# A0A8W4F8U6 Ig-like domain-containing protein in Sus scrofa

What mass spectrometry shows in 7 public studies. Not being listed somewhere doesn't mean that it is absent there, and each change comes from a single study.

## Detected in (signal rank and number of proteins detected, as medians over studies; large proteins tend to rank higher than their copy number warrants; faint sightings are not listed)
- lung — #17 of 6100 (1 study)
- cerebrospinal fluid — #16 of 740 (1 study)
- fermented sausage (Sus scrofa with Lactococcus lactis) — #31 of 1900 (1 study)
- heart — #80 of 2400 (1 study)
- cerebral cortex — #2900 of 4600 (1 study)

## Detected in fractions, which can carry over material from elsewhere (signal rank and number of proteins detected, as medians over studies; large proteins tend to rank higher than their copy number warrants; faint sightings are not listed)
- blood plasma, depleted of abundant proteins — #30 of 620 (2 studies, 9 to 52)
- gastric parietal cells, stimulation-associated vesicles — #190 of 2400 (1 study)
- gastric parietal cells, tubulovesicles — #210 of 2400 (1 study)